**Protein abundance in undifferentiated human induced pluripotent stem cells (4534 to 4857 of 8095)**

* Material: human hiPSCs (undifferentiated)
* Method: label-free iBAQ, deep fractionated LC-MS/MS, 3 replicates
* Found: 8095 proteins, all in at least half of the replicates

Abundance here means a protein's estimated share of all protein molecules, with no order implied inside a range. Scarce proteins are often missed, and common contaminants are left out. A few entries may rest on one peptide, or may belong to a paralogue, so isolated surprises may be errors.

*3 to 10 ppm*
symbol,accession
AAR2,Q9Y312
ABHD14B,Q96IU4
ACSS3,Q9H6R3
ACTR5,Q9H9F9
ACYP1,P07311
AFG2B,Q9BVQ7
AKAP17A,Q02040
ANKRD46,Q86W74
AP1G2,O75843
AP5Z1,O43299
ARHGAP5,Q13017
ARHGEF12,Q9NZN5
ARID4B,Q4LE39
ASDURF,L0R819
AUH,Q13825
BCKDHB,P21953
BCS1L,Q9Y276
BICD1,Q96G01
BICD2,Q8TD16
BRCA1,P38398
BRD1,O95696
BRIP1,Q9BX63
C14orf119,Q9NWQ9
C19orf47,Q8N9M1
C1GALT1C1,Q96EU7
C6orf132,Q5T0Z8
CAAP1,Q9H8G2
CAMK1D,Q8IU85
CAMKK2,Q96RR4
CCDC127,Q96BQ5
CCNH,P51946
CD47,Q08722
CD81,P60033
CDC25C,P30307
CDCA3,Q99618
CDH7,Q9ULB5
CDK13,Q14004
CEP97,Q8IW35
CHCHD6,Q9BRQ6
CHURC1,Q8WUH1
CIAO2A,Q9H5X1
CNNM3,Q8NE01
COA4,Q9NYJ1
COA6,Q5JTJ3
COG8,Q96MW5
COMT,P21964
COQ8B,Q96D53
COX15,Q7KZN9
COX16,Q9P0S2
CPXM1,Q96SM3
CRELD2,Q6UXH1
CRIP2,P52943
CRTC1,Q6UUV9
CTSA,P10619
CWC27,Q6UX04
CXCL12,P48061
DCTN5,Q9BTE1
DLGAP3,O95886
DMAC2,Q9NW81
DMXL2,Q8TDJ6
DNAH17,Q9UFH2
DNAJB2,P25686
DNAJC16,Q9Y2G8
DOCK6,Q96HP0
DPY19L3,Q6ZPD9
DSC2,Q02487
DUS2,Q9NX74
E2F4,Q16254
EBP,Q15125
ECSIT,Q9BQ95
EEF2K,O00418
EFR3B,Q9Y2G0
EIF4EBP1,Q13541
ELAVL2,Q12926
ELMO1,Q92556
EPB41L5,Q9HCM4
EPN2,O95208
ERI3,O43414
ERLEC1,Q96DZ1
F8A1,P23610
FAM111B,Q6SJ93
FAM222B,Q8WU58
FBN2,P35556
FBXL19,Q6PCT2
FBXO2,Q9UK22
FBXO21,O94952
FERMT1,Q9BQL6
FERRY3,Q9NQ89
FGFR3,P22607
FNBP4,Q8N3X1
FOXK2,Q01167
FRK,P42685
FRY,Q5TBA9
FRYL,O94915
FTSJ1,Q9UET6
FXYD7,P58549
FZD2,Q14332
GATC,O43716
GGH,Q92820
GNA11,P29992
GOLGA1,Q92805
GRK5,P34947
GRPEL2,Q8TAA5
GTF2A1,P52655
GTPBP6,O43824
GYS2,P54840
HAGH,Q16775
HAS3,O00219
HDAC3,O15379
HDHD2,Q9H0R4
HECTD4,Q9Y4D8
HLA-C,P10321
HMG20B,Q9P0W2
HOOK3,Q86VS8
HS1BP3,Q53T59
HSD11B2,P80365
HSP90AA4P,Q58FG1
HSP90AB4P,Q58FF6
INIP,Q9NRY2
INPP5B,P32019
INTS5,Q6P9B9
INTS6,Q9UL03
INTS8,Q75QN2
ISCA1,Q9BUE6
ISOC2,Q96AB3
ITGA5,P08648
ITM2B,Q9Y287
JADE1,Q6IE81
KAT8,Q9H7Z6
KATNA1,O75449
KDM4A,O75164
KDM5B,Q9UGL1
KDM5C,P41229
KDM6A,O15550
KIF16B,Q96L93
KIF1B,O60333
KIF3B,O15066
LEFTY1,O75610
LPCAT4,Q643R3
LRCH2,Q5VUJ6
LRRC57,Q8N9N7
LRRC8D,Q7L1W4
LYRM4,Q9HD34
LZTS1,Q9Y250
MAL2,Q969L2
MANBA,O00462
MAP2K3,P46734
MAP3K13,O43283
MAP4K5,Q9Y4K4
MAPK7,Q13164
MARCHF8,Q5T0T0
MARK1,Q9P0L2
MASTL,Q96GX5
MCCC1,Q96RQ3
MCRS1,Q96EZ8
ME1,P48163
MED22,Q15528
MEN1,O00255
MFAP2,P55001
MGA,Q8IWI9
MGAT2,Q10469
MINK1,Q8N4C8
MKRN2,Q9H000
MMP15,P51511
MRPL10,Q7Z7H8
MRPL20,Q9BYC9
MRPL23,Q16540
MRPL41,Q8IXM3
MRPS21,P82921
MRTFA,Q969V6
MT-ND3,P03897
MTCL2,O94964
MTX3,Q5HYI7
MYSM1,Q5VVJ2
NAA38,Q9BRA0
NADSYN1,Q6IA69
NCOR1,O75376
NOL8,Q76FK4
NOM1,Q5C9Z4
NR6A1,Q15406
NRBF2,Q96F24
NUDT10,Q8NFP7
NUDT12,Q9BQG2
NUDT15,Q9NV35
NUFIP1,Q9UHK0
OSBPL1A,Q9BXW6
OTULINL,Q9NUU6
PALM2AKAP2,Q9Y2D5
PAPOLG,Q9BWT3
PARP2,Q9UGN5
PAXBP1,Q9Y5B6
PBK,Q96KB5
PCDHB2,Q9Y5E7
PDCL,Q13371
PDLIM3,Q53GG5
PDRG1,Q9NUG6
PDSS2,Q86YH6
PEG10,Q86TG7
PHF2,O75151
PHLDB2,Q86SQ0
PIAS4,Q8N2W9
PIK3R2,O00459
PIP4K2A,P48426
PLEKHG3,A1L390
PLXNA3,P51805
PMAIP1,Q13794
POFUT2,Q9Y2G5
POGK,Q9P215
POLR2M,Q6EEV4
POLR3H,Q9Y535
POMK,Q9H5K3
PPIL2,Q13356
PPM1F,P49593
PRCC,Q92733
PRKAR1B,P31321
PRKCA,P17252
PRMT6,Q96LA8
PRMT9,Q6P2P2
PRP4K,Q13523
PTPRG,P23470
PURB,Q96QR8
RAB1A,P62820
RB1CC1,Q8TDY2
RFWD3,Q6PCD5
RIOK1,Q9BRS2
RMI1,Q9H9A7
RNF113A,O15541
RNF34,Q969K3
RP2,O75695
RPL36AL,Q969Q0
RSRC2,Q7L4I2
RXRB,P28702
S100A9,P06702
SAMD4B,Q5PRF9
SC5D,O75845
SCAP,Q12770
SDC1,P18827
SDHC,Q99643
SDSL,Q96GA7
SEC61A2,Q9H9S3
SEMA4B,Q9NPR2
SERPING1,P05155
SETD1A,O15047
SFT2D3,Q587I9
SIAH1,Q8IUQ4
SLC25A29,Q8N8R3
SLC30A7,Q8NEW0
SLC31A1,O15431
SLC9A1,P19634
SLMAP,Q14BN4
SMAD2,Q15796
SMYD3,Q9H7B4
SNCA,P37840
SNTB1,Q13884
SPATA7,Q9P0W8
SPINDOC,Q9BUA3
SPPL2B,Q8TCT7
SREBF2,Q12772
SSBP3,Q9BWW4
TAB2,Q9NYJ8
TBC1D23,Q9NUY8
TCEAL8,Q8IYN2
TCF3,P15923
TDP1,Q9NUW8
TENM4,Q6N022
TGS1,Q96RS0
TMED1,Q13445
TMED8,Q6PL24
TMEM201,Q5SNT2
TMEM70,Q9BUB7
TNC,P24821
TNRC6B,Q9UPQ9
TONSL,Q96HA7
TOP3A,Q13472
TPRKB,Q9Y3C4
TRAPPC2L,Q9UL33
TRIM36,Q9NQ86
TRIM5,Q9C035
TRIM65,Q6PJ69
TRNAU1AP,Q9NX07
TRO,Q12816
TSEN54,Q7Z6J9
TSR3,Q9UJK0
TSTD2,Q5T7W7
TTYH2,Q9BSA4
TTYH3,Q9C0H2
TXNRD2,Q9NNW7
TYRO3,Q06418
TYW1,Q9NV66
TYW3,Q6IPR3
UBN2,Q6ZU65
UCK1,Q9HA47
UHRF2,Q96PU4
UQCC1,Q9NVA1
USP22,Q9UPT9
VIPAS39,Q9H9C1
VPS37A,Q8NEZ2
VPS41,P49754
VPS72,Q15906
WARS2,Q9UGM6
WDR11,Q9BZH6
WDR76,Q9H967
XPC,Q01831
YBX2,Q9Y2T7
YTHDF1,Q9BYJ9
ZBTB10,Q96DT7
ZBTB8OS,Q8IWT0
ZCCHC9,Q8N567
ZDHHC20,Q5W0Z9
ZFAND1,Q8TCF1
ZFYVE21,Q9BQ24
ZHX2,Q9Y6X8
ZMYM1,Q5SVZ6
ZNF121,P58317
ZNF318,Q5VUA4
ZNF423,Q2M1K9
ZNF451,Q9Y4E5
ZNF691,Q5VV52
ZNF724,A8MTY0
ZNHIT2,Q9UHR6
ZNHIT3,Q15649
ZNHIT6,Q9NWK9
ZYG11B,Q9C0D3
ZZEF1,O43149